== DPP3, Dipeptidyl peptidase 3, Homo sapiens [Q9NY33] (entries 1 to 274 of 1099) ==

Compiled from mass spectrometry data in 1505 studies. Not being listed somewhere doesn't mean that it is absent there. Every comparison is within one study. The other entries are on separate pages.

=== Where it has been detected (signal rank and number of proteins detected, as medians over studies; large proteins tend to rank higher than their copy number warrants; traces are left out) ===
* urothelial tumor cells: rank 74 of 3700 (1 study)
* urothelial tumoroids: rank 99 of 3800 (1 study)
* TT cells: rank 180 of 8100 (1 study)
* MCF7 and T47D cells: rank 180 of 7400 (1 study)
* intervertebral disc: rank 100 of 1400 (1 study)
* COR-L24 cells: rank 260 of 8500 (1 study)
* Huh-7 Lunet cells: rank 170 of 2700 (1 study)
* SW1463 cells: rank 300 of 8600 (1 study)
* exocrine pancreas parenchyma: rank 170 of 2500 (1 study)
* pancreatic stroma: rank 160 of 2000 (1 study)
* LS1034 cells: rank 320 of 7900 (1 study)
* intestinal epithelial cell monolayers: rank 270 of 5500 (1 study)
* giant cell tumor of bone cells: rank 320 of 7000 (1 study)
* NCI-H1975 cells: rank 290 of 5500 (2 studies, 210 to 370)
* mammary epithelial and breast cancer cell lines: rank 260 of 4300 (1 study)
* placenta barrier model: rank 340 of 7000 (1 study)
* pancreatic cancer cell lines: rank 240 of 3500 (1 study)
* ME-1 cells: rank 320 of 5800 (1 study)
* SCaBER cells: rank 320 of 5400 (1 study)
* renal proximal tubular epithelial cells (Homo sapiens with BK polyomavirus): rank 380 of 7500 (1 study)
* renal proximal tubular epithelial cells: rank 380 of 7500 (1 study)
* Huh7 cells (Homo sapiens with SARS coronavirus): rank 360 of 6500 (1 study)
* BT-474 cells: rank 340 of 5800 (4 studies, 170 to 990)
* oocytes: rank 200 of 1900 (1 study)
* T2 cells: rank 330 of 4700 (1 study)
* KG-1a cells: rank 370 of 6000 (1 study)
* mesangial cells: rank 400 of 6800 (1 study)
* intervertebral disc (Homo sapiens with Mycobacterium tuberculosis): rank 180 of 1400 (1 study)
* tear fluid and conjunctival cells: rank 160 of 1100 (1 study)
* KBM-7 cells: rank 440 of 7500 (1 study)
* patient-derived tumoroids: rank 410 of 6600 (1 study)
* luminal progenitor cells: rank 390 of 5800 (1 study)
* VCaP cells: rank 410 of 6300 (2 studies, 330 to 480)
* Hep3B2.1-7 cells: rank 420 of 6600 (1 study)
* ABC-1 cells: rank 300 of 3300 (1 study)
* A549 cells (Homo sapiens with Simian adenovirus Y25 with Severe acute respiratory syndrome coronavirus 2): rank 420 of 6400 (1 study)
* Huh7 cells: rank 430 of 6500 (14 studies, middle half 270 to 1200)
* A549-hACE2 cells: rank 440 of 6700 (1 study)
* osteosarcoma cells: rank 450 of 7100 (1 study)
* iPSC-derived neuronal cells: rank 470 of 7600 (1 study)
* kidney tubular epithelial cells: rank 530 of 9200 (1 study)
* choroid plexus organoids: rank 440 of 6300 (1 study)
* differentiated neural progenitor cells: rank 430 of 5900 (1 study)
* stem cell-derived cerebral organoids: rank 420 of 5600 (1 study)
* endometrium: rank 350 of 4000 (1 study)
* A549-hACE2 cells (Homo sapiens with Severe acute respiratory syndrome coronavirus 2): rank 460 of 6700 (1 study)
* A673 cells: rank 440 of 5900 (2 studies, 350 to 540)
* cerebral thrombus: rank 130 of 530 (1 study)
* 2-cell embryo: rank 450 of 6100 (1 study)
* HepAD38 cells: rank 390 of 4400 (1 study)
* cultured breast cell line: rank 490 of 6900 (1 study)
* cancer cell lines: rank 490 of 6900 (2 studies, 440 to 540)
* NCI-H838 cells: rank 330 of 3100 (1 study)
* SNU-387 cells: rank 470 of 6300 (2 studies, 320 to 630)
* lymphoblastoid cells: rank 360 of 3600 (2 studies, 290 to 430)
* nasal mucosa: rank 380 of 4000 (1 study)
* low-grade serous ovarian cancer cells: rank 350 of 3400 (1 study)
* Huh7 cells (Homo sapiens with MERS coronavirus): rank 500 of 6900 (1 study)
* MDA-MB-468 cells: rank 450 of 5600 (5 studies, 270 to 490)
* TEX cells: rank 500 of 6800 (1 study)
* OE19 cells: rank 350 of 3200 (1 study)
* germinal vesicle oocytes: rank 480 of 6000 (1 study)
* bronchial epithelial cells (Homo sapiens with Severe acute respiratory syndrome coronavirus 2): rank 460 of 5400 (1 study)
* urothelial cells: rank 540 of 7500 (1 study)
* WM239A cells: rank 530 of 7200 (1 study)
* reticulocytes: rank 220 of 1200 (1 study)
* Huh7 cells (Homo sapiens with Poliovirus): rank 270 of 1800 (1 study)
* urothelial cells (Homo sapiens with BK polyomavirus): rank 560 of 7500 (1 study)
* Huh7 cells (Homo sapiens with Zika virus): rank 280 of 1800 (1 study)
* SNU-423 cells: rank 530 of 6600 (1 study)
* LS180 cells: rank 680 of 11000 (1 study)
* MOLT-4 cells: rank 490 of 5600 (2 studies)
* pancreatic duct-like organoids: rank 470 of 5200 (2 studies, 460 to 480)
* UPMM2 cells: rank 360 of 3000 (1 study)
* Panc 10.05 cells: rank 490 of 5500 (1 study)
* lymph node perfusate: rank 260 of 1500 (1 study)
* SQ20B cells: rank 380 of 3200 (1 study)
* SD-1 cells: rank 500 of 5700 (1 study)
* GP2d cells: rank 520 of 6200 (1 study)
* EOL-1 cells: rank 510 of 5900 (1 study)
* MCF7 cells: rank 430 of 4100 (38 studies, middle half 260 to 600)
* bronchial epithelial cells (Homo sapiens with Severe acute respiratory syndrome-related coronavirus): rank 500 of 5400 (1 study)
* SW1990 cells: rank 570 of 7000 (1 study)
* red blood cells: rank 150 of 480 (8 studies, middle half 120 to 170)
* ovarian tumor: rank 600 of 7300 (3 studies, 600 to 810)
* SCC13 cells: rank 470 of 4400 (1 study)
* THP-1 macrophages (Homo sapiens with Vaccinia virus): rank 610 of 7200 (1 study)
* fibroblasts (Homo sapiens with human cytomegalovirus): rank 580 of 6600 (1 study)
* peripheral blood mononuclear cells: rank 550 of 5900 (5 studies, 290 to 1400)
* MM6 cells: rank 550 of 5900 (1 study)
* RC-K8 cells: rank 640 of 7800 (1 study)
* testis: rank 560 of 5700 (1 study)
* H1975 cells: rank 400 of 3000 (1 study)
* Mono-Mac-6 cells: rank 570 of 6000 (1 study)
* MRC-5 cells (Homo sapiens with Simian adenovirus Y25 with Severe acute respiratory syndrome coronavirus 2): rank 570 of 5900 (1 study)
* Tig120 fibroblasts: rank 440 of 3500 (1 study)
* SeAx cells: rank 440 of 3500 (1 study)
* Caco-2 cells (Homo sapiens with Severe acute respiratory syndrome coronavirus 2): rank 530 of 5100 (4 studies, 340 to 580)
* dermal microvascular endothelial cells: rank 610 of 6700 (2 studies, 400 to 820)
* synovial membrane: rank 620 of 7000 (1 study)
* SNU-C5 cells (Homo sapiens with Escherichia coli): rank 720 of 9100 (1 study)
* dental pulp stem cells: rank 500 of 4400 (1 study)
* cervical squamous cell carcinoma cells: rank 600 of 6300 (1 study)
* PL-21 cells: rank 580 of 5700 (1 study)
* endothelial cells: rank 500 of 4300 (1 study)
* pancreatic neuroendocrine neoplasm: rank 640 of 7000 (1 study)
* NUGC cells: rank 360 of 2200 (1 study)
* enteroids: rank 610 of 6300 (1 study)
* colorectal cancer organoids: rank 530 of 4600 (4 studies, 140 to 1400)
* SNU-C5 cells: rank 700 of 8000 (1 study)
* A549-ACE2 cells: rank 590 of 5700 (3 studies, 400 to 1100)
* cultured cancer cells: rank 720 of 8300 (1 study)
* AML blasts: rank 600 of 5800 (2 studies, 410 to 800)
* T47D cells: rank 520 of 4300 (8 studies, middle half 400 to 660)
* UPMM3 cells: rank 450 of 3200 (1 study)
* OCI-Ly1 cells: rank 710 of 7900 (1 study)
* Kasumi-1 cells: rank 570 of 5000 (2 studies, 280 to 860)
* BJ-5ta cells: rank 640 of 6400 (1 study)
* skin epidermis: rank 120 of 240 (1 study)
* colon organoids: rank 470 of 3300 (3 studies, 180 to 1700)
* mature monocyte-derived dendritic cells (Homo sapiens with human herpesvirus 2): rank 500 of 3800 (1 study)
* tear fluid: rank 400 of 2400 (7 studies, 180 to 500)
* hTERT RPE-1 cells: rank 690 of 7100 (3 studies, 510 to 780)
* SW480 cells: rank 660 of 6500 (9 studies, middle half 580 to 780)
* Patu-T cells: rank 430 of 2800 (1 study)
* RS4;11 cells: rank 630 of 5800 (1 study)
* microglia: rank 700 of 7200 (1 study)
* ocular surface: rank 330 of 1600 (1 study)
* lymphoma cell lines: rank 790 of 9100 (1 study)
* hESC-derived organoids: rank 700 of 7200 (1 study)
* pancreatic β-like cell spheroids: rank 400 of 2400 (1 study)
* iPSC-derived neural cells: rank 760 of 8300 (1 study)
* Panc-1 cells: rank 630 of 5600 (8 studies, middle half 560 to 780)
* Ewing sarcoma xenograft tumors (Homo sapiens with Mus musculus): rank 630 of 5600 (1 study)
* A549-ACE2 cells (Homo sapiens with Severe acute respiratory syndrome-related coronavirus): rank 640 of 5700 (1 study)
* NB4 cells: rank 590 of 4900 (2 studies, 540 to 640)
* tumor: rank 670 of 6200 (1 study)
* organotypic epidermis: rank 700 of 6700 (1 study)
* MOLM-13 cells: rank 590 of 4800 (4 studies, 390 to 1100)
* H4 cells: rank 610 of 5100 (1 study)
* Caco-2 cells: rank 570 of 4500 (7 studies, 480 to 730)
* thrombus: rank 360 of 1800 (2 studies, 220 to 500)
* Jurkat cells: rank 660 of 5900 (18 studies, middle half 490 to 850)
* HL-60 cells: rank 580 of 4600 (6 studies, 290 to 1000)
* H441 cells: rank 750 of 7600 (3 studies, 690 to 960)
* Ewing sarcoma cells: rank 740 of 7300 (1 study)
* thymus: rank 480 of 3100 (1 study)
* U-87 MG cells: rank 620 of 5200 (4 studies, 450 to 1800)
* bone marrow reticulocytes: rank 360 of 1700 (1 study)
* NCM460 cells: rank 320 of 1300 (1 study)
* A549-ACE2 cells (Homo sapiens with Severe acute respiratory syndrome coronavirus 2): rank 660 of 5700 (3 studies, 380 to 1100)
* NALM-6 cells: rank 790 of 8100 (1 study)
* NT2-D1 cells: rank 600 of 4800 (1 study)
* GSC456 glioblastoma stem cells: rank 730 of 7000 (1 study)
* Merkel cell carcinoma xenograft tumor (Homo sapiens with Mus musculus): rank 900 of 11000 (1 study)
* H9 embryonic stem cells: rank 590 of 4600 (1 study)
* bone marrow stromal stem cells: rank 530 of 3700 (1 study)
* gastric cancer cell lines: rank 760 of 7500 (1 study)
* OCI-AML5 cells: rank 680 of 5900 (1 study)
* pancreatic tumor: rank 630 of 5100 (4 studies, 520 to 780)
* LOUCY cells: rank 540 of 3600 (1 study)
* SKM-1 cells: rank 690 of 6000 (1 study)
* KM12C cells: rank 730 of 6800 (1 study)
* Hs68 cells: rank 300 of 1200 (1 study)
* A549 cells (Homo sapiens with Influenza B virus): rank 650 of 5300 (1 study)
* HFFF2 cells (Homo sapiens with Human betaherpesvirus 5): rank 740 of 6800 (1 study)
* C1R cells: rank 420 of 2200 (1 study)
* OKF6/TERT1 cells: rank 580 of 4100 (1 study)
* mesenchymal stem cells: rank 710 of 6300 (3 studies, 610 to 760)
* LM3 cells: rank 650 of 5300 (1 study)
* LNCaP AI cells: rank 740 of 6700 (1 study)
* AGS cells: rank 660 of 5300 (3 studies, 590 to 1100)
* MV4-11 cells: rank 740 of 6700 (5 studies, 640 to 1000)
* H226 cells: rank 510 of 3100 (1 study)
* NCI-H1568 cells: rank 770 of 7200 (1 study)
* MM.1S cells: rank 680 of 5600 (8 studies, middle half 540 to 740)
* prostate cancer organoids: rank 770 of 7100 (1 study)
* nasal secretions: rank 340 of 1400 (1 study)
* kidney tubulointerstitium: rank 760 of 6800 (1 study)
* skeletal muscle myotubes: rank 540 of 3400 (2 studies, 420 to 660)
* JSQ-3 cells: rank 530 of 3300 (1 study)
* OECM-1 cells: rank 760 of 6700 (1 study)
* SET-2 cells: rank 720 of 5900 (1 study)
* upper respiratory tract swabs (Homo sapiens with Severe acute respiratory syndrome coronavirus 2): rank 320 of 1200 (1 study)
* HFFF-TERT fibroblasts: rank 780 of 6900 (2 studies, 640 to 920)
* HPB-ALL cells: rank 530 of 3200 (1 study)
* KARPAS-45 cells: rank 540 of 3400 (1 study)
* hepatocyte-like cells: rank 540 of 3300 (1 study)
* retinal pigment epithelium: rank 800 of 7100 (1 study)
* hepatic progenitor cells: rank 550 of 3400 (1 study)
* dermal lymphatic endothelial cells: rank 640 of 4600 (1 study)
* AsPC-1 cells: rank 600 of 4000 (3 studies, 430 to 650)
* SCC61 cells: rank 540 of 3300 (1 study)
* monocyte-derived mature dendritic cells: rank 590 of 3900 (1 study)
* pericytes: rank 770 of 6500 (1 study)
* macrophages: rank 570 of 3600 (2 studies, 540 to 600)
* HFFF2 cells: rank 780 of 6700 (1 study)
* bronchial epithelial cells: rank 580 of 3700 (3 studies, 450 to 1200)
* SW620 cells: rank 680 of 5000 (6 studies, 480 to 1000)
* iPS cells: rank 560 of 3400 (5 studies, 500 to 1100)
* SKOV3-IP1 cells: rank 770 of 6300 (1 study)
* iPSC-derived astrocytes (Homo sapiens with JC polyomavirus): rank 840 of 7600 (1 study)
* iPSC-derived myoblasts: rank 740 of 5700 (1 study)
* GAMG cells: rank 810 of 7000 (2 studies, 770 to 850)
* SW480 and SW620 cells: rank 590 of 3700 (1 study)
* blood neutrophils: rank 600 of 3800 (9 studies, middle half 560 to 910)
* U1 cells (Homo sapiens with Human immunodeficiency virus 1): rank 780 of 6400 (1 study)
* blastocyst: rank 740 of 5800 (1 study)
* induced neurons: rank 750 of 5900 (5 studies, 440 to 1100)
* mature monocyte-derived dendritic cells: rank 600 of 3800 (1 study)
* ML-2 cells: rank 750 of 5800 (1 study)
* HFFF-TERT fibroblasts (Homo sapiens with Vaccinia virus): rank 820 of 6900 (2 studies, 660 to 980)
* cancer-associated fibroblasts: rank 810 of 6700 (2 studies, 730 to 880)
* SIG-M5 cells: rank 760 of 5800 (1 study)
* peripheral blood leukemia cells: rank 740 of 5600 (3 studies, 720 to 910)
* A549 cells (Homo sapiens with Influenza A virus): rank 840 of 7100 (4 studies, 640 to 2400)
* ALL-SIL cells: rank 570 of 3300 (1 study)
* fibroblasts (Homo sapiens with Murine respirovirus): rank 850 of 7300 (1 study)
* VM-Cub-1 cells: rank 490 of 2400 (1 study)
* BT40 cells: rank 680 of 4600 (1 study)
* induced pluripotent stem cells: rank 840 of 7000 (20 studies, middle half 620 to 1200)
* metastatic pancreatic ductal adenocarcinoma tumor: rank 840 of 7000 (1 study)
* colon mucosa: rank 620 of 3700 (4 studies, 450 to 730)
* myoblasts (Homo sapiens with Zika virus): rank 580 of 3300 (1 study)
* NCI-H23 cells: rank 750 of 5400 (2 studies, 650 to 840)
* WI-38 cells: rank 510 of 2500 (1 study)
* Calu-3 cells (Homo sapiens with Severe acute respiratory syndrome coronavirus 2): rank 870 of 7400 (4 studies, 740 to 1200)
* BxPC-3 cells: rank 590 of 3300 (3 studies, 590 to 1000)
* A549 cells: rank 800 of 6200 (28 studies, middle half 670 to 990)
* HMy2.C1R cells: rank 890 of 7700 (1 study)
* SiHa cells (Homo sapiens with Human papillomavirus type 16): rank 640 of 3900 (1 study)
* epithelial cells: rank 550 of 2900 (1 study)
* SW1710 cells: rank 520 of 2500 (1 study)
* leukemic stem/progenitor cells: rank 910 of 7800 (1 study)
* SNU-475 cells: rank 330 of 1000 (1 study)
* NCI-H2030 cells: rank 770 of 5600 (2 studies, 760 to 780)
* midbrain organoids: rank 680 of 4400 (2 studies, 280 to 1100)
* MOLT-16 cells: rank 600 of 3400 (1 study)
* bone marrow mesenchymal stem cells: rank 650 of 4000 (3 studies, 600 to 1200)
* U251 cells: rank 760 of 5400 (3 studies, 630 to 820)
* CD4+ CAR-T cells: rank 740 of 5100 (1 study)
* NB1 cells: rank 950 of 8300 (2 studies, 380 to 1500)
* A549 cells (Homo sapiens with Severe acute respiratory syndrome coronavirus 2): rank 670 of 4100 (4 studies, 530 to 980)
* nasal epithelium ALI culture: rank 690 of 4300 (1 study)
* lung tumor: rank 720 of 4700 (5 studies, 440 to 1800)
* SU-DIPGXIII cells: rank 540 of 2600 (1 study)
* RKO cells: rank 790 of 5600 (8 studies, middle half 710 to 860)
* cortical organoids: rank 740 of 4900 (4 studies, 450 to 900)
* MFM223 and MDA-MB-231 cells: rank 880 of 6900 (1 study)
* colorectal tumor: rank 670 of 4000 (5 studies, 480 to 1100)
* LX-2 cells: rank 910 of 7300 (2 studies, 720 to 1100)
* RPMI-8226 cells: rank 740 of 4900 (3 studies, 690 to 860)
* JeKo-1 cells: rank 790 of 5500 (1 study)
* iPSC-derived microglia: rank 740 of 4800 (4 studies, 520 to 870)
* 1321N1 cells: rank 1100 of 11000 (1 study)
* Huh7 cells (Homo sapiens with Dengue virus): rank 460 of 1800 (1 study)
* H292 cells: rank 440 of 1700 (1 study)
* lentoid bodies: rank 1000 of 8700 (1 study)
* pericytes (Homo sapiens with Human immunodeficiency virus 1 with Severe acute respiratory syndrome coronavirus 2): rank 860 of 6500 (1 study)
* iPSC-derived dopaminergic neurons: rank 1000 of 8800 (1 study)
* saliva: rank 300 of 770 (7 studies, 240 to 400)
* pancreatic tumor epithelium: rank 610 of 3200 (1 study)
* HSB-2 cells: rank 620 of 3300 (1 study)
* LPS141 cells: rank 880 of 6600 (1 study)
* chronic lymphocytic leukemia cells: rank 670 of 3800 (3 studies, 380 to 760)
* CD34+ hematopoietic stem/progenitor cells: rank 900 of 7000 (1 study)
* blood: rank 330 of 950 (3 studies, 250 to 630)
* SK-MEL-28 cells: rank 1100 of 11000 (1 study)
* monocyte-derived mature dendritic cells (Homo sapiens with Human alphaherpesvirus 2): rank 680 of 3900 (1 study)
* PLB-985 cells: rank 840 of 5900 (1 study)
* PC-3 cells: rank 830 of 5800 (10 studies, middle half 710 to 1100)
* HFFF-TERT fibroblasts (Homo sapiens with human cytomegalovirus): rank 830 of 5800 (1 study)
* nasal epithelium ALI culture (Homo sapiens with Severe acute respiratory syndrome coronavirus 2): rank 720 of 4300 (1 study)
* peripheral blood leukocytes: rank 700 of 4100 (1 study)